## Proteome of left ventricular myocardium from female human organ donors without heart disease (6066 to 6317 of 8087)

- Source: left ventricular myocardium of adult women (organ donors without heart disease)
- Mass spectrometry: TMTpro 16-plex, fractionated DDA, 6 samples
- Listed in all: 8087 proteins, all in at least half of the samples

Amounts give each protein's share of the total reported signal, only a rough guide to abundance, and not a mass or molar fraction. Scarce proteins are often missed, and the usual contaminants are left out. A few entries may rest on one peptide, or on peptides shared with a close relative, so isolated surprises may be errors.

| rank | gene | protein | amount (ppm) |
| --- | --- | --- | --- |
| 6066 | POLR3GL | DNA-directed RNA polymerase III subunit RPC7-like | 3.3 |
| 6067 | MAP4K5 | Mitogen-activated protein kinase kinase kinase kinase 5 | 3.3 |
| 6068 | TRMT2A | tRNA (uracil-5-)-methyltransferase homolog A | 3.3 |
| 6069 | NSL1 | Kinetochore-associated protein NSL1 homolog | 3.3 |
| 6070 | PDZRN3 | E3 ubiquitin-protein ligase PDZRN3 | 3.3 |
| 6071 | ARHGAP4 | Rho GTPase-activating protein 4 | 3.3 |
| 6072 | ZNF326 | DBIRD complex subunit ZNF326 | 3.3 |
| 6073 | ARRB2 | Beta-arrestin-2 | 3.3 |
| 6074 | NSMCE3 | Non-structural maintenance of chromosomes element 3 homolog | 3.3 |
| 6075 | DNAAF9 | Dynein axonemal assembly factor 9 | 3.3 |
| 6076 | ACTA2 | Actin, aortic smooth muscle | 3.3 |
| 6077 | FTSJ3 | pre-rRNA 2'-O-ribose RNA methyltransferase FTSJ3 | 3.3 |
| 6078 | RRP15 | RRP15-like protein | 3.3 |
| 6079 | ABCA6 | ATP-binding cassette sub-family A member 6 | 3.3 |
| 6080 | IGLV3-27 | Immunoglobulin lambda variable 3-27 | 3.3 |
| 6081 | NOTCH3 | Neurogenic locus notch homolog protein 3 | 3.3 |
| 6082 | TMEM59 | Transmembrane protein 59 | 3.3 |
| 6083 | PIEZO1 | Piezo-type mechanosensitive ion channel component 1 | 3.3 |
| 6084 | NAPB | Beta-soluble NSF attachment protein | 3.3 |
| 6085 | C5orf24 | UPF0461 protein C5orf24 | 3.3 |
| 6086 | MAP7D3 | MAP7 domain-containing protein 3 | 3.3 |
| 6087 | GYPC | Glycophorin-C | 3.2 |
| 6088 | SP3 | Transcription factor Sp3 | 3.2 |
| 6089 | BORCS7 | BLOC-1-related complex subunit 7 | 3.2 |
| 6090 | PORCN | Protein-serine O-palmitoleoyltransferase porcupine | 3.2 |
| 6091 | TMEM222 | Transmembrane protein 222 | 3.2 |
| 6092 | NUMBL | Numb-like protein | 3.2 |
| 6093 | PRPF40B | Pre-mRNA-processing factor 40 homolog B | 3.2 |
| 6094 | NCOA1 | Nuclear receptor coactivator 1 | 3.2 |
| 6095 | INPP5J | Phosphatidylinositol 4,5-bisphosphate 5-phosphatase A | 3.2 |
| 6096 | BCL9L | B-cell CLL/lymphoma 9-like protein | 3.2 |
| 6097 | POP4 | Ribonuclease P protein subunit p29 | 3.2 |
| 6098 | DDX54 | ATP-dependent RNA helicase DDX54 | 3.2 |
| 6099 | UBE2W | Ubiquitin-conjugating enzyme E2 W | 3.2 |
| 6100 | PCDH12 | Protocadherin-12 | 3.2 |
| 6101 | NCOA7 | Nuclear receptor coactivator 7 | 3.2 |
| 6102 | IBTK | Inhibitor of Bruton tyrosine kinase | 3.2 |
| 6103 | ADAM23 | Disintegrin and metalloproteinase domain-containing protein 23 | 3.2 |
| 6104 | EBP | 3-beta-hydroxysteroid-Delta(8),Delta(7)-isomerase | 3.2 |
| 6105 | PCIF1 | mRNA (2'-O-methyladenosine-N(6)-)-methyltransferase | 3.2 |
| 6106 | ARAP3 | Arf-GAP with Rho-GAP domain, ANK repeat and PH domain-containing protein 3 | 3.2 |
| 6107 | MT2A | Metallothionein-2 | 3.2 |
| 6108 | KIZ | Centrosomal protein kizuna | 3.2 |
| 6109 | PREX1 | Phosphatidylinositol 3,4,5-trisphosphate-dependent Rac exchanger 1 protein | 3.2 |
| 6110 | PYROXD1 | Pyridine nucleotide-disulfide oxidoreductase domain-containing protein 1 | 3.2 |
| 6111 | KLHL22 | Kelch-like protein 22 | 3.2 |
| 6112 | FAM8A1 | Protein FAM8A1 | 3.2 |
| 6113 | TAF5 | Transcription initiation factor TFIID subunit 5 | 3.2 |
| 6114 | GRK6 | G protein-coupled receptor kinase 6 | 3.2 |
| 6115 | OGFOD3 | 2-oxoglutarate and iron-dependent oxygenase domain-containing protein 3 | 3.2 |
| 6116 | ANAPC10 | Anaphase-promoting complex subunit 10 | 3.1 |
| 6117 | AP3S2 | AP-3 complex subunit sigma-2 | 3.1 |
| 6118 | FRZB | Secreted frizzled-related protein 3 | 3.1 |
| 6119 | GORAB | RAB6-interacting golgin | 3.1 |
| 6120 | PPM1H | Protein phosphatase 1H | 3.1 |
| 6121 | TBC1D20 | TBC1 domain family member 20 | 3.1 |
| 6122 | LRCH3 | DISP complex protein LRCH3 | 3.1 |
| 6123 | SOAT1 | Sterol O-acyltransferase 1 | 3.1 |
| 6124 | HIRIP3 | HIRA-interacting protein 3 | 3.1 |
| 6125 | RPAIN | RPA-interacting protein | 3.1 |
| 6126 | MPHOSPH10 | U3 small nucleolar ribonucleoprotein protein MPP10 | 3.1 |
| 6127 | ABCA1 | Phospholipid-transporting ATPase ABCA1 | 3.1 |
| 6128 | STAT5B | Signal transducer and activator of transcription 5B | 3.1 |
| 6129 | AK5 | Adenylate kinase isoenzyme 5 | 3.1 |
| 6130 | PRKAR1B | cAMP-dependent protein kinase type I-beta regulatory subunit | 3.1 |
| 6131 | SIDT2 | SID1 transmembrane family member 2 | 3.1 |
| 6132 | CEP170B | Centrosomal protein of 170 kDa protein B | 3.1 |
| 6133 | PSEN1 | Presenilin-1 | 3.1 |
| 6134 | IFT43 | Intraflagellar transport protein 43 homolog | 3.1 |
| 6135 | TMEM19 | Transmembrane protein 19 | 3.1 |
| 6136 | PTEN | Phosphatidylinositol 3,4,5-trisphosphate 3-phosphatase and dual-specificity protein phosphatase PTEN | 3.1 |
| 6137 | PCK2 | Phosphoenolpyruvate carboxykinase [GTP], mitochondrial | 3.1 |
| 6138 | IGHV3-64 | Immunoglobulin heavy variable 3-64 | 3.1 |
| 6139 | TNRC6C | Trinucleotide repeat-containing gene 6C protein | 3.1 |
| 6140 | TRA2A | Transformer-2 protein homolog alpha | 3.1 |
| 6141 | COPRS | Coordinator of PRMT5 and differentiation stimulator | 3.1 |
| 6142 | C17orf75 | Protein Njmu-R1 | 3.1 |
| 6143 | IGKV2-30 | Immunoglobulin kappa variable 2-30 | 3.1 |
| 6144 | TBL3 | Transducin beta-like protein 3 | 3.1 |
| 6145 | MYO1E | Unconventional myosin-Ie | 3.1 |
| 6146 | RAB8B | Ras-related protein Rab-8B | 3.1 |
| 6147 | DCK | Deoxycytidine kinase | 3 |
| 6148 | MBD2 | Methyl-CpG-binding domain protein 2 | 3 |
| 6149 | KDM5A | Lysine-specific demethylase 5A | 3 |
| 6150 | IGFBP4 | Insulin-like growth factor-binding protein 4 | 3 |
| 6151 | INTS6 | Integrator complex subunit 6 | 3 |
| 6152 | SLC26A6 | Solute carrier family 26 member 6 | 3 |
| 6153 | DNM1 | Dynamin-1 | 3 |
| 6154 | PPP2R1B | Serine/threonine-protein phosphatase 2A 65 kDa regulatory subunit A beta isoform | 3 |
| 6155 | LONRF2 | LON peptidase N-terminal domain and RING finger protein 2 | 3 |
| 6156 | PHF6 | PHD finger protein 6 | 3 |
| 6157 | RASA3 | Ras GTPase-activating protein 3 | 3 |
| 6158 | STK26 | Serine/threonine-protein kinase 26 | 3 |
| 6159 | FAM219B | Protein FAM219B | 3 |
| 6160 | SLC4A2 | Anion exchange protein 2 | 3 |
| 6161 | TAF8 | Transcription initiation factor TFIID subunit 8 | 3 |
| 6162 | TXNL4B | Thioredoxin-like protein 4B | 3 |
| 6163 | FAM91A1 | Protein FAM91A1 | 3 |
| 6164 | BLOC1S4 | Biogenesis of lysosome-related organelles complex 1 subunit 4 | 3 |
| 6165 | MCM7 | DNA replication licensing factor MCM7 | 3 |
| 6166 | AK6 | Adenylate kinase isoenzyme 6 | 3 |
| 6167 | ATXN1L | Ataxin-1-like | 3 |
| 6168 | KIAA0930 | Uncharacterized protein KIAA0930 | 3 |
| 6169 | FAS | Tumor necrosis factor receptor superfamily member 6 | 3 |
| 6170 | ORC2 | Origin recognition complex subunit 2 | 3 |
| 6171 | NTN4 | Netrin-4 | 3 |
| 6172 | ZFYVE9 | Zinc finger FYVE domain-containing protein 9 | 3 |
| 6173 | SMOC2 | SPARC-related modular calcium-binding protein 2 | 3 |
| 6174 | TBX20 | T-box transcription factor TBX20 | 3 |
| 6175 | LRP12 | Low-density lipoprotein receptor-related protein 12 | 3 |
| 6176 | NEO1 | Neogenin | 3 |
| 6177 | MED18 | Mediator of RNA polymerase II transcription subunit 18 | 3 |
| 6178 | PTDSS1 | Phosphatidylserine synthase 1 | 3 |
| 6179 | PITPNM2 | Membrane-associated phosphatidylinositol transfer protein 2 | 3 |
| 6180 | PSAT1 | Phosphoserine aminotransferase | 3 |
| 6181 | PEX6 | Peroxisomal ATPase PEX6 | 3 |
| 6182 | CFAP418 | Cilia- and flagella-associated protein 418 | 3 |
| 6183 | ANO8 | Anoctamin-8 | 3 |
| 6184 | TOR4A | Torsin-4A | 3 |
| 6185 | HGSNAT | Heparan-alpha-glucosaminide N-acetyltransferase | 3 |
| 6186 | ZBTB14 | Zinc finger and BTB domain-containing protein 14 | 3 |
| 6187 | UTP15 | U3 small nucleolar RNA-associated protein 15 homolog | 3 |
| 6188 | BTN3A1 | Butyrophilin subfamily 3 member A1 | 2.9 |
| 6189 | DPH2 | 2-(3-amino-3-carboxypropyl)histidine synthase subunit 2 | 2.9 |
| 6190 | SPATA2 | Spermatogenesis-associated protein 2 | 2.9 |
| 6191 | AKAP17A | A-kinase anchor protein 17A | 2.9 |
| 6192 | PNO1 | RNA-binding protein PNO1 | 2.9 |
| 6193 | DGKG | Diacylglycerol kinase gamma | 2.9 |
| 6194 | ARHGEF18 | Rho guanine nucleotide exchange factor 18 | 2.9 |
| 6195 | ITPKB | Inositol-trisphosphate 3-kinase B | 2.9 |
| 6196 | SLC8A2 | Sodium/calcium exchanger 2 | 2.9 |
| 6197 | COQ8B | Atypical kinase COQ8B, mitochondrial | 2.9 |
| 6198 | FOXK2 | Forkhead box protein K2 | 2.9 |
| 6199 | ZFP36L2 | mRNA decay activator protein ZFP36L2 | 2.9 |
| 6200 | ALKBH3 | Alpha-ketoglutarate-dependent dioxygenase alkB homolog 3 | 2.9 |
| 6201 | RAPGEF3 | Rap guanine nucleotide exchange factor 3 | 2.9 |
| 6202 | CCDC61 | Centrosomal protein CCDC61 | 2.9 |
| 6203 | TMEM63A | Mechanosensitive cation channel TMEM63A | 2.9 |
| 6204 | GTF3A | Transcription factor IIIA | 2.9 |
| 6205 | NEU1 | Sialidase-1 | 2.9 |
| 6206 | ZNF185 | Zinc finger protein 185 | 2.9 |
| 6207 | ATP2A3 | Sarcoplasmic/endoplasmic reticulum calcium ATPase 3 | 2.9 |
| 6208 | TRAF3 | TNF receptor-associated factor 3 | 2.9 |
| 6209 | MFSD1 | Lysosomal dipeptide transporter MFSD1 | 2.9 |
| 6210 | NEDD4 | E3 ubiquitin-protein ligase NEDD4 | 2.9 |
| 6211 | TDP2 | Tyrosyl-DNA phosphodiesterase 2 | 2.9 |
| 6212 | SAC3D1 | SAC3 domain-containing protein 1 | 2.9 |
| 6213 | MT-ND6 | NADH-ubiquinone oxidoreductase chain 6 | 2.9 |
| 6214 | TBXAS1 | Thromboxane-A synthase | 2.9 |
| 6215 | LIX1L | LIX1-like protein | 2.9 |
| 6216 | NFKBIA | NF-kappa-B inhibitor alpha | 2.9 |
| 6217 | NECTIN1 | Nectin-1 | 2.9 |
| 6218 | DBH | Dopamine beta-hydroxylase | 2.9 |
| 6219 | CALHM5 | Calcium homeostasis modulator protein 5 | 2.9 |
| 6220 | MED8 | Mediator of RNA polymerase II transcription subunit 8 | 2.9 |
| 6221 | ANAPC4 | Anaphase-promoting complex subunit 4 | 2.9 |
| 6222 | MRTFB | Myocardin-related transcription factor B | 2.9 |
| 6223 | ANGEL1 | Protein angel homolog 1 | 2.9 |
| 6224 | EXT2 | Exostosin-2 | 2.9 |
| 6225 | ZFP91 | E3 ubiquitin-protein ligase ZFP91 | 2.9 |
| 6226 | RANBP10 | Ran-binding protein 10 | 2.9 |
| 6227 | ZNF428 | Zinc finger protein 428 | 2.9 |
| 6228 | DNTTIP2 | Deoxynucleotidyltransferase terminal-interacting protein 2 | 2.9 |
| 6229 | CARD6 | Caspase recruitment domain-containing protein 6 | 2.9 |
| 6230 | TGFBR2 | TGF-beta receptor type-2 | 2.9 |
| 6231 | MFSD11 | UNC93-like protein MFSD11 | 2.9 |
| 6232 | NOL9 | Polynucleotide 5'-hydroxyl-kinase NOL9 | 2.9 |
| 6233 | ORC4 | Origin recognition complex subunit 4 | 2.9 |
| 6234 | CDC23 | Cell division cycle protein 23 homolog | 2.9 |
| 6235 | ACTN3 | Alpha-actinin-3 | 2.8 |
| 6236 | ADAMTSL2 | ADAMTS-like protein 2 | 2.8 |
| 6237 | TMEM209 | Transmembrane protein 209 | 2.8 |
| 6238 | ESS2 | Splicing factor ESS-2 homolog | 2.8 |
| 6239 | INTS5 | Integrator complex subunit 5 | 2.8 |
| 6240 | MXRA8 | Matrix remodeling-associated protein 8 | 2.8 |
| 6241 | CDK5RAP1 | Mitochondrial tRNA methylthiotransferase CDK5RAP1 | 2.8 |
| 6242 | WIZ | Protein Wiz | 2.8 |
| 6243 | TCIRG1 | V-type proton ATPase 116 kDa subunit a 3 | 2.8 |
| 6244 | PPP1R9A | Neurabin-1 | 2.8 |
| 6245 | TECPR1 | Tectonin beta-propeller repeat-containing protein 1 | 2.8 |
| 6246 | CPSF4 | Cleavage and polyadenylation specificity factor subunit 4 | 2.8 |
| 6247 | KRR1 | KRR1 small subunit processome component homolog | 2.8 |
| 6248 | TMEM9 | Proton-transporting V-type ATPase complex assembly regulator TMEM9 | 2.8 |
| 6249 | LAS1L | Ribosomal biogenesis protein LAS1L | 2.8 |
| 6250 | MED17 | Mediator of RNA polymerase II transcription subunit 17 | 2.8 |
| 6251 | MNAT1 | CDK-activating kinase assembly factor MAT1 | 2.8 |
| 6252 | PJA1 | E3 ubiquitin-protein ligase Praja-1 | 2.8 |
| 6253 | NCOA4 | Nuclear receptor coactivator 4 | 2.8 |
| 6254 | ATP6V0C | V-type proton ATPase 16 kDa proteolipid subunit c | 2.8 |
| 6255 | ARHGEF40 | Rho guanine nucleotide exchange factor 40 | 2.8 |
| 6256 | AAGAB | Alpha- and gamma-adaptin-binding protein p34 | 2.8 |
| 6257 | ZFAND5 | AN1-type zinc finger protein 5 | 2.8 |
| 6258 | MYL1 | Myosin light chain 1/3, skeletal muscle isoform | 2.8 |
| 6259 | DCAF1 | DDB1- and CUL4-associated factor 1 | 2.8 |
| 6260 | SLC6A2 | Sodium-dependent noradrenaline transporter | 2.8 |
| 6261 | GTDC1 | tRNA-queuosine alpha-mannosyltransferase | 2.8 |
| 6262 | SPCS1 | Signal peptidase complex subunit 1 | 2.8 |
| 6263 | CMTM6 | CKLF-like MARVEL transmembrane domain-containing protein 6 | 2.7 |
| 6264 | CD40 | Tumor necrosis factor receptor superfamily member 5 | 2.7 |
| 6265 | NTAN1 | Protein N-terminal asparagine amidohydrolase | 2.7 |
| 6266 | FTSJ1 | tRNA (cytidine(32)/guanosine(34)-2'-O)-methyltransferase | 2.7 |
| 6267 | TMEM160 | Transmembrane protein 160 | 2.7 |
| 6268 | CFHR3 | Complement factor H-related protein 3 | 2.7 |
| 6269 | GNPTAB | N-acetylglucosamine-1-phosphotransferase subunits alpha/beta | 2.7 |
| 6270 | PTRH1 | Peptidyl-tRNA hydrolase | 2.7 |
| 6271 | NBEAL1 | Neurobeachin-like protein 1 | 2.7 |
| 6272 | GNL2 | Nucleolar GTP-binding protein 2 | 2.7 |
| 6273 | PRMT3 | Protein arginine N-methyltransferase 3 | 2.7 |
| 6274 | ZFAND1 | AN1-type zinc finger protein 1 | 2.7 |
| 6275 | ADPRM | Manganese-dependent ADP-ribose/CDP-alcohol diphosphatase | 2.7 |
| 6276 | OXLD1 | Oxidoreductase-like domain-containing protein 1 | 2.7 |
| 6277 | SMG6 | Telomerase-binding protein EST1A | 2.7 |
| 6278 | SUDS3 | Sin3 histone deacetylase corepressor complex component SDS3 | 2.7 |
| 6279 | MID1 | E3 ubiquitin-protein ligase Midline-1 | 2.7 |
| 6280 | APOF | Apolipoprotein F | 2.7 |
| 6281 | CEP85 | Centrosomal protein of 85 kDa | 2.7 |
| 6282 | F2R | Proteinase-activated receptor 1 | 2.7 |
| 6283 | E4F1 | Transcription factor E4F1 | 2.7 |
| 6284 | ATG4A | Cysteine protease ATG4A | 2.7 |
| 6285 | TPBG | Trophoblast glycoprotein | 2.7 |
| 6286 | RNASEH1 | Ribonuclease H1 | 2.7 |
| 6287 | IGHV3-35 | Probable non-functional immunoglobulin heavy variable 3-35 | 2.7 |
| 6288 | RRP1 | Ribosomal RNA processing protein 1 homolog A | 2.6 |
| 6289 | IGKV1-16 | Immunoglobulin kappa variable 1-16 | 2.6 |
| 6290 | NFIX | Nuclear factor 1 X-type | 2.6 |
| 6291 | ENPP1 | Ectonucleotide pyrophosphatase/phosphodiesterase family member 1 | 2.6 |
| 6292 | CDC16 | Cell division cycle protein 16 homolog | 2.6 |
| 6293 | SPHK2 | Sphingosine kinase 2 | 2.6 |
| 6294 | IGLV2-23 | Immunoglobulin lambda variable 2-23 | 2.6 |
| 6295 | MPG | DNA-3-methyladenine glycosylase | 2.6 |
| 6296 | KCTD18 | BTB/POZ domain-containing protein KCTD18 | 2.6 |
| 6297 | ATL1 | Atlastin-1 | 2.6 |
| 6298 | ORAI1 | Calcium release-activated calcium channel protein 1 | 2.6 |
| 6299 | FARP2 | FERM, ARHGEF and pleckstrin domain-containing protein 2 | 2.6 |
| 6300 | RUFY3 | Protein RUFY3 | 2.6 |
| 6301 | GTPBP6 | Putative GTP-binding protein 6 | 2.6 |
| 6302 | WDFY3 | WD repeat and FYVE domain-containing protein 3 | 2.6 |
| 6303 | MED22 | Mediator of RNA polymerase II transcription subunit 22 | 2.6 |
| 6304 | MTG1 | Mitochondrial ribosome-associated GTPase 1 | 2.6 |
| 6305 | SSRP1 | FACT complex subunit SSRP1 | 2.6 |
| 6306 | SRGAP3 | SLIT-ROBO Rho GTPase-activating protein 3 | 2.6 |
| 6307 | HMGCS1 | Hydroxymethylglutaryl-CoA synthase, cytoplasmic | 2.6 |
| 6308 | UQCRFS1P1 | Putative cytochrome b-c1 complex subunit Rieske-like protein 1 | 2.6 |
| 6309 | SNX29 | Sorting nexin-29 | 2.6 |
| 6310 | ICOSLG | ICOS ligand | 2.6 |
| 6311 | NUP85 | Nuclear pore complex protein Nup85 | 2.6 |
| 6312 | ATP6AP1 | V-type proton ATPase subunit S1 | 2.6 |
| 6313 | SETMAR | Histone-lysine N-methyltransferase SETMAR | 2.6 |
| 6314 | PROCR | Endothelial protein C receptor | 2.6 |
| 6315 | TMEM164 | Transmembrane protein 164 | 2.6 |
| 6316 | CHRAC1 | Chromatin accessibility complex protein 1 | 2.6 |
| 6317 | VRK1 | Serine/threonine-protein kinase VRK1 | 2.6 |